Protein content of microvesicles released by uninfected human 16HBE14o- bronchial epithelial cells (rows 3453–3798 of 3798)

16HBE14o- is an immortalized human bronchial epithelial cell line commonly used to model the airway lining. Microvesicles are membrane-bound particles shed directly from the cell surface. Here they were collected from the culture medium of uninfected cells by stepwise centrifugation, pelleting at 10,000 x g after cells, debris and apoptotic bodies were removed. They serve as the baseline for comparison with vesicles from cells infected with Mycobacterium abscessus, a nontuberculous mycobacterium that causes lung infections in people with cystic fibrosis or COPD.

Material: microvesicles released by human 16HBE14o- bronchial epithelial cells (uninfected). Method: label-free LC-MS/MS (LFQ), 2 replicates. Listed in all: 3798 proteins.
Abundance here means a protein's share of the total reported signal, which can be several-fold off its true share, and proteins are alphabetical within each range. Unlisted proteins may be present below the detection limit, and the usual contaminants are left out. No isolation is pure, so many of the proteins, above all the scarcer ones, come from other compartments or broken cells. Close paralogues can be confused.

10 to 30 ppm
• ABR (Active breakpoint cluster region-related protein) [Q12979]
• ACOT1/ACOT2 (Acyl-coenzyme A thioesterase 1) [Q86TX2]
• ACP2 (Lysosomal acid phosphatase) [P11117]
• ACSF3 (Malonate--CoA ligase ACSF3, mitochondrial) [Q4G176]
• ACTR5 (Actin-related protein 5) [Q9H9F9]
• ADAM17 (Disintegrin and metalloproteinase domain-containing protein 17) [P78536]
• AFG2B (ATPase family gene 2 protein homolog B) [Q9BVQ7]
• AIDA (Axin interactor, dorsalization-associated protein) [Q96BJ3]
• AKAP1 (A-kinase anchor protein 1, mitochondrial) [Q92667]
• AKT1S1 (Proline-rich AKT1 substrate 1) [Q96B36]
• ANAPC1 (Anaphase-promoting complex subunit 1) [Q9H1A4]
• ANAPC4 (Anaphase-promoting complex subunit 4) [Q9UJX5]
• ANKRD13A (Ankyrin repeat domain-containing protein 13A) [Q8IZ07]
• ANKRD28 (Serine/threonine-protein phosphatase 6 regulatory ankyrin repeat subunit A) [O15084]
• ANO10 (Anoctamin-10) [Q9NW15]
• APPL2 (DCC-interacting protein 13-beta) [Q8NEU8]
• ARFGEF1 (Brefeldin A-inhibited guanine nucleotide-exchange protein 1) [Q9Y6D6]
• ARMC8 (Armadillo repeat-containing protein 8) [Q8IUR7]
• ASB6 (Ankyrin repeat and SOCS box protein 6) [Q9NWX5]
• ASCC2 (Activating signal cointegrator 1 complex subunit 2) [Q9H1I8]
• ASL (Argininosuccinate lyase) [P04424]
• ATG16L1 (Autophagy-related protein 16-1) [Q676U5]
• ATP11A (Phospholipid-transporting ATPase IH) [P98196]
• ATP6V0A2 (V-type proton ATPase 116 kDa subunit a 2) [Q9Y487]
• ATRX (Transcriptional regulator ATRX) [P46100]
• ATXN3 (Ataxin-3) [G3V3A6]
• BIRC6 (Dual E2 ubiquitin-conjugating enzyme/E3 ubiquitin-protein ligase BIRC6) [Q9NR09]
• BLOC1S1 (Biogenesis of lysosome-related organelles complex 1 subunit 1) [P78537]
• C6orf120 (UPF0669 protein C6orf120) [Q7Z4R8]
• CAP2 (Adenylyl cyclase-associated protein 2) [P40123]
• CCDC85C (Coiled-coil domain-containing protein 85C) [A6NKD9]
• CDC20 (Cell division cycle protein 20 homolog) [Q12834]
• CDC42BPG (Serine/threonine-protein kinase MRCK gamma) [Q6DT37]
• CDCA8 (Borealin) [Q53HL2]
• CENPB (Major centromere autoantigen B) [P07199]
• CENPH (Centromere protein H) [Q9H3R5]
• CEP350 (Centrosome-associated protein 350) [Q5VT06]
• CGNL1 (Cingulin-like protein 1) [Q0VF96]
• CLDND1 (Claudin domain-containing protein 1) [Q9NY35]
• COG3 (Conserved oligomeric Golgi complex subunit 3) [Q96JB2]
• COIL (Coilin) [P38432]
• COMMD9 (COMM domain-containing protein 9) [Q9P000]
• COX17 (Cytochrome c oxidase copper chaperone) [Q14061]
• CTCF (Transcriptional repressor CTCF) [P49711]
• CWC22 (Pre-mRNA-splicing factor CWC22 homolog) [Q9HCG8]
• CWF19L1 (CWF19-like protein 1) [Q69YN2]
• DCPS (m7GpppX diphosphatase) [Q96C86]
• DCTN4 (Dynactin subunit 4) [Q9UJW0]
• DDX28 (Probable ATP-dependent RNA helicase DDX28) [Q9NUL7]
• DGAT1 (Diacylglycerol O-acyltransferase 1) [O75907]
• DICER1 (Endoribonuclease Dicer) [Q9UPY3]
• DIDO1 (Death-inducer obliterator 1) [Q9BTC0]
• DNAJC17 (DnaJ homolog subfamily C member 17) [Q9NVM6]
• DPH5 (Diphthine methyl ester synthase) [Q9H2P9]
• DVL2/DVL3 (Segment polarity protein dishevelled homolog DVL-2) [O14641]
• EFCAB14 (EF-hand calcium-binding domain-containing protein 14) [O75071]
• EHBP1 (EH domain-binding protein 1) [Q8NDI1]
• EIF2AK4 (eIF-2-alpha kinase GCN2) [Q9P2K8]
• ELMO3 (Engulfment and cell motility protein 3) [Q96BJ8]
• ELP3 (Elongator complex protein 3) [Q9H9T3]
• EP300 (Histone acetyltransferase p300) [Q09472]
• EPB41L5 (Band 4.1-like protein 5) [Q9HCM4]
• ERBIN (Erbin) [Q96RT1]
• ERCC6 (DNA excision repair protein ERCC-6) [Q03468]
• EXD2 (Exonuclease 3'-5' domain-containing protein 2) [Q9NVH0]
• EXOC1 (Exocyst complex component 1) [Q9NV70]
• EXOC3 (Exocyst complex component 3) [O60645]
• EXOC6 (Exocyst complex component 6) [Q8TAG9]
• FAM111A (Serine protease FAM111A) [Q96PZ2]
• FAM20B (Glycosaminoglycan xylosylkinase) [O75063]
• FAM76B (Protein FAM76B) [Q5HYJ3]
• FAM83D (Protein FAM83D) [Q9H4H8]
• FHL3 (Four and a half LIM domains protein 3) [Q13643]
• FIBP (Acidic fibroblast growth factor intracellular-binding protein) [O43427]
• FOXRED1 (FAD-dependent oxidoreductase domain-containing protein 1) [Q96CU9]
• FSTL1 (Follistatin-related protein 1) [Q12841]
• GATAD2B (Transcriptional repressor p66-beta) [Q8WXI9]
• GATM (Glycine amidinotransferase, mitochondrial) [P50440]
• GCDH (Glutaryl-CoA dehydrogenase, mitochondrial) [Q92947]
• GINS3 (DNA replication complex GINS protein PSF3) [Q9BRX5]
• GLB1 (Beta-galactosidase) [P16278]
• GNAQ (Guanine nucleotide-binding protein G(q) subunit alpha) [P50148]
• GOLM2 (Protein GOLM2) [Q6P4E1]
• GPAT4 (Glycerol-3-phosphate acyltransferase 4) [Q86UL3]
• GRK2 (Beta-adrenergic receptor kinase 1) [P25098]
• GRPEL2 (GrpE protein homolog 2, mitochondrial) [Q8TAA5]
• GUF1 (Translation factor GUF1, mitochondrial) [Q8N442]
• GULP1 (PTB domain-containing engulfment adapter protein 1) [Q9UBP9]
• HABP2 (Factor VII-activating protease) [Q14520]
• HAUS5 (HAUS augmin-like complex subunit 5) [O94927]
• HOMER3 (Homer protein homolog 3) [Q9NSC5]
• HOOK3 (Protein Hook homolog 3) [Q86VS8]
• HSD17B11 (Estradiol 17-beta-dehydrogenase 11) [Q8NBQ5]
• HTRA2 (Serine protease HTRA2, mitochondrial) [O43464]
• HYCC1 (Hyccin) [Q9BYI3]
• INA (Alpha-internexin) [Q16352]
• INPPL1 (Phosphatidylinositol 3,4,5-trisphosphate 5-phosphatase 2) [O15357]
• INTS1 (Integrator complex subunit 1) [Q8N201]
• INTS2 (Integrator complex subunit 2) [Q9H0H0]
• INTS4 (Integrator complex subunit 4) [Q96HW7]
• INTS5 (Integrator complex subunit 5) [Q6P9B9]
• IQGAP3 (Ras GTPase-activating-like protein IQGAP3) [Q86VI3]
• IRGQ (Immunity-related GTPase family Q protein) [Q8WZA9]
• ITGB5 (Integrin beta-5) [P18084]
• IVL (Involucrin) [P07476]
• KIAA0319L (Dyslexia-associated protein KIAA0319-like protein) [Q8IZA0]
• KIF3A (Kinesin-like protein KIF3A) [Q9Y496]
• KLHDC7B (Kelch domain-containing protein 7B) [Q96G42]
• LDAH (Lipid droplet-associated hydrolase) [Q9H6V9]
• LDLR (Low-density lipoprotein receptor) [P01130]
• LRRC8E (Volume-regulated anion channel subunit LRRC8E) [Q6NSJ5]
• LSM14B (Protein LSM14 homolog B) [Q9BX40]
• LUZP1 (Leucine zipper protein 1) [Q86V48]
• MAD1L1 (Mitotic spindle assembly checkpoint protein MAD1) [Q9Y6D9]
• MALSU1 (Mitochondrial assembly of ribosomal large subunit protein 1) [Q96EH3]
• MAPK9 (Mitogen-activated protein kinase 9) [P45984]
• MARK3 (MAP/microtubule affinity-regulating kinase 3) [P27448]
• MCUB (Calcium uniporter regulatory subunit MCUb, mitochondrial) [Q9NWR8]
• ME3 (NADP-dependent malic enzyme, mitochondrial) [Q16798]
• MED1 (Mediator of RNA polymerase II transcription subunit 1) [Q15648]
• MED11 (Mediator of RNA polymerase II transcription subunit 11) [Q9P086]
• MED24 (Mediator of RNA polymerase II transcription subunit 24) [O75448]
• MED8 (Mediator of RNA polymerase II transcription subunit 8) [Q96G25]
• METTL26 (Methyltransferase-like 26) [Q96S19]
• MIGA1 (Mitoguardin 1) [Q8NAN2]
• MLH1 (DNA mismatch repair protein Mlh1) [P40692]
• MME (Neprilysin) [P08473]
• MON1B (Vacuolar fusion protein MON1 homolog B) [Q7L1V2]
• MRGBP (MRG/MORF4L-binding protein) [Q9NV56]
• MTA1 (Metastasis-associated protein MTA1) [Q13330]
• MTMR6 (Phosphatidylinositol-3,5-bisphosphate 3-phosphatase MTMR6) [Q9Y217]
• MZT2A/MZT2B (Mitotic-spindle organizing protein 2A) [Q6P582]
• NAA35 (N-alpha-acetyltransferase 35, NatC auxiliary subunit) [Q5VZE5]
• NACC1 (Nucleus accumbens-associated protein 1) [Q96RE7]
• NDUFA4 (Cytochrome c oxidase subunit NDUFA4) [O00483]
• NFAT5 (Nuclear factor of activated T-cells 5) [O94916]
• NFATC2IP (NFATC2-interacting protein) [Q8NCF5]
• NFKBIB (NF-kappa-B inhibitor beta) [Q15653]
• NGDN (Neuroguidin) [Q8NEJ9]
• NIPBL (Nipped-B-like protein) [Q6KC79]
• NKRF (NF-kappa-B-repressing factor) [O15226]
• NMRAL1 (NmrA-like family domain-containing protein 1) [Q9HBL8]
• NUDT16L1 (Tudor-interacting repair regulator protein) [Q9BRJ7]
• OGA (Protein O-GlcNAcase) [O60502]
• OGFOD1 (Prolyl 3-hydroxylase OGFOD1) [Q8N543]
• ORC2 (Origin recognition complex subunit 2) [Q13416]
• OTUD7B (OTU domain-containing protein 7B) [Q6GQQ9]
• PARP14 (Protein mono-ADP-ribosyltransferase PARP14) [Q460N5]
• PCIF1 (mRNA (2'-O-methyladenosine-N(6)-)-methyltransferase) [Q9H4Z3]
• PCM1 (Pericentriolar material 1 protein) [Q15154]
• PCYT2 (Ethanolamine-phosphate cytidylyltransferase) [Q99447]
• PDF (Peptide deformylase, mitochondrial) [Q9HBH1]
• PDK1 ([Pyruvate dehydrogenase (acetyl-transferring)] kinase isozyme 1, mitochondrial) [Q15118]
• PEX1 (Peroxisomal ATPase PEX1) [O43933]
• PHC2/PHC3 (Polyhomeotic-like protein 2) [Q8IXK0]
• PHIP (PH-interacting protein) [Q8WWQ0]
• PIEZO1 (Piezo-type mechanosensitive ion channel component 1) [Q92508]
• PIGO (GPI ethanolamine phosphate transferase 3, catalytic subunit) [Q8TEQ8]
• PIK3R4 (Phosphoinositide 3-kinase regulatory subunit 4) [Q99570]
• PKN1 (Serine/threonine-protein kinase N1) [Q16512]
• POLR2I (DNA-directed RNA polymerase II subunit RPB9) [P36954]
• POLR3E (DNA-directed RNA polymerase III subunit RPC5) [Q9NVU0]
• POMK (Protein O-mannose kinase) [Q9H5K3]
• PPFIBP1 (Liprin-beta-1) [Q86W92]
• PPIE (Peptidyl-prolyl cis-trans isomerase E) [Q9UNP9]
• PPM1F (Protein phosphatase 1F) [P49593]
• PPWD1 (Peptidylprolyl isomerase domain and WD repeat-containing protein 1) [Q96BP3]
• PRMT3 (Protein arginine N-methyltransferase 3) [O60678]
• PRORP (Mitochondrial ribonuclease P catalytic subunit) [O15091]
• PRPF38B (Pre-mRNA-splicing factor 38B) [Q5VTL8]
• RAB4A (Ras-related protein Rab-4A) [P20338]
• RABEP2 (Rab GTPase-binding effector protein 2) [Q9H5N1]
• RARS2 (Probable arginine--tRNA ligase, mitochondrial) [Q5T160]
• RB1 (Retinoblastoma-associated protein) [P06400]
• RBM19 (Probable RNA-binding protein 19) [Q9Y4C8]
• RDH13 (Retinol dehydrogenase 13) [Q8NBN7]
• REL (Proto-oncogene c-Rel) [Q04864]
• RIOX2 (Ribosomal oxygenase 2) [Q8IUF8]
• RNASET2 (Ribonuclease T2) [O00584]
• ROCK1 (Rho-associated protein kinase 1) [Q13464]
• RPP40 (Ribonuclease P protein subunit p40) [O75818]
• RRP9 (U3 small nucleolar RNA-interacting protein 2) [O43818]
• RSBN1L (Lysine-specific demethylase RSBN1L) [Q6PCB5]
• RUSF1 (RUS family member 1) [Q96GQ5]
• SAAL1 (Protein SAAL1) [Q96ER3]
• SAMD4B (Protein Smaug homolog 2) [Q5PRF9]
• SASS6 (Spindle assembly abnormal protein 6 homolog) [Q6UVJ0]
• SCAF1 (Splicing factor, arginine/serine-rich 19) [Q9H7N4]
• SELENOK (Selenoprotein K) [Q9Y6D0]
• SELENOO (Protein adenylyltransferase SelO, mitochondrial) [Q9BVL4]
• SELENOS (Selenoprotein S) [Q9BQE4]
• SIL1 (Nucleotide exchange factor SIL1) [Q9H173]
• SIPA1 (Signal-induced proliferation-associated protein 1) [Q96FS4]
• SIRT1 (NAD-dependent protein deacetylase sirtuin-1) [Q96EB6]
• SLC25A32 (Solute carrier family 25 member 32) [Q9H2D1]
• SLC25A40 (Mitochondrial glutathione transporter SLC25A40) [Q8TBP6]
• SLC29A2 (Equilibrative nucleoside transporter 2) [Q14542]
• SLC43A3 (Equilibrative nucleobase transporter 1) [Q8NBI5]
• SLC4A7 (Sodium bicarbonate cotransporter 3) [Q9Y6M7]
• SLMAP (Sarcolemmal membrane-associated protein) [Q14BN4]
• SMG1 (Serine/threonine-protein kinase SMG1) [Q96Q15]
• SNX24 (Sorting nexin-24) [Q9Y343]
• SP1 (Transcription factor Sp1) [P08047]
• SRBD1 (S1 RNA-binding domain-containing protein 1) [Q8N5C6]
• ST14 (Suppressor of tumorigenicity 14 protein) [Q9Y5Y6]
• STAG2 (Cohesin subunit SA-2) [Q8N3U4]
• STAMBP (STAM-binding protein) [O95630]
• STAT5B/STAT5A (Signal transducer and activator of transcription 5B) [P51692]
• STUB1 (E3 ubiquitin-protein ligase CHIP) [Q9UNE7]
• STX12 (Syntaxin-12) [Q86Y82]
• STX8 (Syntaxin-8) [Q9UNK0]
• SVIL (Supervillin) [O95425]
• TACC3 (Transforming acidic coiled-coil-containing protein 3) [Q9Y6A5]
• TAF10 (Transcription initiation factor TFIID subunit 10) [Q12962]
• TAF6 (Transcription initiation factor TFIID subunit 6) [P49848]
• TDRD7 (Tudor domain-containing protein 7) [Q8NHU6]
• THOC7 (THO complex subunit 7) [Q6I9Y2]
• THUMPD3 (tRNA (guanine(6)-N(2))-methyltransferase THUMP3) [Q9BV44]
• TIMELESS (Protein timeless homolog) [Q9UNS1]
• TINAGL1 (Tubulointerstitial nephritis antigen-like) [Q9GZM7]
• TMEM201 (Transmembrane protein 201) [Q5SNT2]
• TONSL (Tonsoku-like protein) [Q96HA7]
• TOP2B (DNA topoisomerase 2-beta) [Q02880]
• TP53BP2 (Apoptosis-stimulating of p53 protein 2) [Q13625]
• TPRKB (EKC/KEOPS complex subunit TPRKB) [Q9Y3C4]
• TRAPPC9 (Trafficking protein particle complex subunit 9) [Q96Q05]
• TRIM32 (E3 ubiquitin-protein ligase TRIM32) [Q13049]
• TRIP10 (Cdc42-interacting protein 4) [Q15642]
• TRMT1 (tRNA (guanine(26)-N(2))-dimethyltransferase) [Q9NXH9]
• TRMT11 (tRNA (guanine(10)-N(2))-methyltransferase TRMT11) [Q7Z4G4]
• TRPT1 (tRNA 2'-phosphotransferase 1) [Q86TN4]
• TSEN15 (tRNA-splicing endonuclease subunit Sen15) [A0A2R8YEM0]
• TSPAN15 (Tetraspanin-15) [O95858]
• TTF2 (Transcription termination factor 2) [Q9UNY4]
• TTI1 (TELO2-interacting protein 1 homolog) [O43156]
• TTK (Dual specificity protein kinase TTK) [P33981]
• TUT7 (Terminal uridylyltransferase 7) [Q5VYS8]
• UBXN6 (UBX domain-containing protein 6) [Q9BZV1]
• UTRN (Utrophin) [P46939]
• UXS1 (UDP-glucuronic acid decarboxylase 1) [Q8NBZ7]
• VIRMA (Protein virilizer homolog) [Q69YN4]
• VPS16 (Vacuolar protein sorting-associated protein 16 homolog) [Q9H269]
• VPS33A (Vacuolar protein sorting-associated protein 33A) [Q96AX1]
• WDFY1 (WD repeat and FYVE domain-containing protein 1) [Q8IWB7]
• WDR33 (pre-mRNA 3' end processing protein WDR33) [Q9C0J8]
• ZC3H4 (Zinc finger CCCH domain-containing protein 4) [Q9UPT8]
• ZC3H7A (Zinc finger CCCH domain-containing protein 7A) [Q8IWR0]
• ZMYM4 (Zinc finger MYM-type protein 4) [Q5VZL5]
• ZNF148 (Zinc finger protein 148) [Q9UQR1]
• ZNF384 (Zinc finger protein 384) [Q8TF68]
• ZNF451 (E3 SUMO-protein ligase ZNF451) [Q9Y4E5]
• ZNF460 (Zinc finger protein 460) [Q14592]
• ZNF512 (Zinc finger protein 512) [Q96ME7]
• ZNF687 (Zinc finger protein 687) [Q8N1G0]
• ZZEF1 (Zinc finger ZZ-type and EF-hand domain-containing protein 1) [O43149]

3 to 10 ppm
• ADAMTSL4 (ADAMTS-like protein 4) [Q6UY14]
• AKAP8L (A-kinase anchor protein 8-like) [Q9ULX6]
• AKT2 (RAC-beta serine/threonine-protein kinase) [P31751]
• ALG11 (GDP-Man:Man(3)GlcNAc(2)-PP-Dol alpha-1,2-mannosyltransferase) [Q2TAA5]
• AP2A2 (AP-2 complex subunit alpha-2) [O94973]
• ARG1 (Arginase-1) [P05089]
• ARHGAP5 (Rho GTPase-activating protein 5) [Q13017]
• BRAP (BRCA1-associated protein) [Q7Z569]
• CASP7 (Caspase-7) [P55210]
• CDC123 (Translation initiation factor eIF2 assembly protein) [O75794]
• CDKN2AIP (CDKN2A-interacting protein) [Q9NXV6]
• CHD7 (Chromodomain-helicase-DNA-binding protein 7) [Q9P2D1]
• CIZ1 (Cip1-interacting zinc finger protein) [Q9ULV3]
• CLIP4 (CAP-Gly domain-containing linker protein 4) [Q8N3C7]
• CNOT10 (CCR4-NOT transcription complex subunit 10) [Q9H9A5]
• COL1A2 (Collagen alpha-2(I) chain) [P08123]
• CRYBG2 (Beta/gamma crystallin domain-containing protein 2) [Q8N1P7]
• CTDSPL2 (CTD small phosphatase-like protein 2) [Q05D32]
• CUL4B (Cullin-4B) [Q13620]
• DAGLB (Diacylglycerol lipase-beta) [Q8NCG7]
• DDX31 (ATP-dependent DNA helicase DDX31) [Q9H8H2]
• DOCK9 (Dedicator of cytokinesis protein 9) [Q9BZ29]
• DSE (Dermatan-sulfate epimerase) [Q9UL01]
• ELOA (Elongin-A) [Q14241]
• EZH2 (Histone-lysine N-methyltransferase EZH2) [Q15910]
• FAM98C (Protein FAM98C) [Q17RN3]
• FCHO2 (F-BAR domain only protein 2) [Q0JRZ9]
• FOCAD (Focadhesin) [Q5VW36]
• GHDC (GH3 domain-containing protein) [Q8N2G8]
• GMIP (GEM-interacting protein) [Q9P107]
• GPATCH4 (G patch domain-containing protein 4) [Q5T3I0]
• GPATCH8 (G patch domain-containing protein 8) [Q9UKJ3]
• GTF2H4 (General transcription factor IIH subunit 4) [Q92759]
• HEBP2 (Heme-binding protein 2) [Q9Y5Z4]
• HERPUD1 (Homocysteine-responsive endoplasmic reticulum-resident ubiquitin-like domain member 1 protein) [Q15011]
• HSF1 (Heat shock factor protein 1) [Q00613]
• HSPG2 (Basement membrane-specific heparan sulfate proteoglycan core protein) [P98160]
• INTS10 (Integrator complex subunit 10) [Q9NVR2]
• ITPR2 (Inositol 1,4,5-trisphosphate-gated calcium channel ITPR2) [Q14571]
• KIF1B (Kinesin-like protein KIF1B) [O60333]
• LDLRAP1 (Low density lipoprotein receptor adapter protein 1) [Q5SW96]
• LENG8 (Leukocyte receptor cluster member 8) [Q96PV6]
• LLGL2 (LLGL scribble cell polarity complex component 2) [Q6P1M3]
• LPGAT1 (Acyl-CoA:lysophosphatidylglycerol acyltransferase 1) [Q92604]
• MFN1 (Mitofusin-1) [Q8IWA4]
• MICU1 (Calcium uptake protein 1, mitochondrial) [Q9BPX6]
• MNAT1 (CDK-activating kinase assembly factor MAT1) [P51948]
• MPRIP (Myosin phosphatase Rho-interacting protein) [Q6WCQ1]
• MTERF4 (Transcription termination factor 4, mitochondrial) [Q7Z6M4]
• MYD88 (Myeloid differentiation primary response protein MyD88) [Q99836]
• NAA38 (N-alpha-acetyltransferase 38, NatC auxiliary subunit) [Q9BRA0]
• NOTCH2 (Neurogenic locus notch homolog protein 2) [Q04721]
• NR3C1 (Glucocorticoid receptor) [P04150]
• NSMCE4A (Non-structural maintenance of chromosomes element 4 homolog A) [Q9NXX6]
• OSBPL10 (Oxysterol-binding protein-related protein 10) [Q9BXB5]
• PATJ (InaD-like protein) [Q8NI35]
• PIK3CD (Phosphatidylinositol 4,5-bisphosphate 3-kinase catalytic subunit delta isoform) [O00329]
• POLA1 (DNA polymerase alpha catalytic subunit) [P09884]
• PTGFRN (Prostaglandin F2 receptor negative regulator) [Q9P2B2]
• RCHY1 (RING finger and CHY zinc finger domain-containing protein 1) [Q96PM5]
• RIMOC1 (RAB7A-interacting MON1-CCZ1 complex subunit 1) [A6NDU8]
• RIN1 (Ras and Rab interactor 1) [Q13671]
• RNASEH2A (Ribonuclease H2 subunit A) [O75792]
• RPAP1 (RNA polymerase II-associated protein 1) [Q9BWH6]
• SARG (Specifically androgen-regulated gene protein) [Q9BW04]
• SKA1 (SKA complex subunit 1) [Q96BD8]
• SLC25A15 (Mitochondrial ornithine transporter 1) [Q9Y619]
• SLC27A3 (Long-chain fatty acid transport protein 3) [Q5K4L6]
• SLU7 (Pre-mRNA-splicing factor SLU7) [O95391]
• SMDT1 (Essential MCU regulator, mitochondrial) [Q9H4I9]
• SOWAHC (Ankyrin repeat domain-containing protein SOWAHC) [Q53LP3]
• STK39 (STE20/SPS1-related proline-alanine-rich protein kinase) [Q9UEW8]
• TBC1D10B (TBC1 domain family member 10B) [Q4KMP7]
• TBC1D4 (TBC1 domain family member 4) [O60343]
• TFIP11 (Tuftelin-interacting protein 11) [Q9UBB9]
• TRAFD1 (TRAF-type zinc finger domain-containing protein 1) [O14545]
• TRMT10A (tRNA methyltransferase 10 homolog A) [Q8TBZ6]
• TRMT2A (tRNA (uracil-5-)-methyltransferase homolog A) [Q8IZ69]
• TXNRD2 (Thioredoxin reductase 2, mitochondrial) [Q9NNW7]
• UAP1L1 (UDP-N-acetylhexosamine pyrophosphorylase-like protein 1) [Q3KQV9]
• UBR2 (E3 ubiquitin-protein ligase UBR2) [Q8IWV8]
• UPF2 (Regulator of nonsense transcripts 2) [Q9HAU5]
• USP8 (Ubiquitin carboxyl-terminal hydrolase 8) [P40818]
• WDR62 (WD repeat-containing protein 62) [O43379]
• XPO6 (Exportin-6) [Q96QU8]
• ZC3H13 (Zinc finger CCCH domain-containing protein 13) [Q5T200]
• ZNF146 (Zinc finger protein OZF) [Q15072]
• ZNF468/ZNF28/ZNF888 (Zinc finger protein 468) [Q5VIY5]

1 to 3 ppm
• ARHGEF17 (Rho guanine nucleotide exchange factor 17) [Q96PE2]
• SREK1IP1 (Protein SREK1IP1) [Q8N9Q2]
• VPS26B (Vacuolar protein sorting-associated protein 26B) [Q4G0F5]